**SD01637p (Paip1), Drosophila melanogaster [Q7K581]**

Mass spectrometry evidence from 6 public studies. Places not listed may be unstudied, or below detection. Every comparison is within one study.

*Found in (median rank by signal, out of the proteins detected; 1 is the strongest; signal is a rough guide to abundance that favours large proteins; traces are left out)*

• testis	rank 1000 of 5700 (1 study)
• prepupa	rank 1300 of 6900 (1 study)
• embryo	rank 750 of 1600 (1 study)
• larva	rank 1500 of 5100 (2 studies, 1500 to 1600)
• male accessory gland	rank 1000 of 1500 (1 study)

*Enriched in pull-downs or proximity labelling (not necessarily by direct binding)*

• poly(A:U) vs poly(U) — nucleic acid affinity pull-downs from lysates of Drosophila melanogaster S2 cells — 280x (n=3)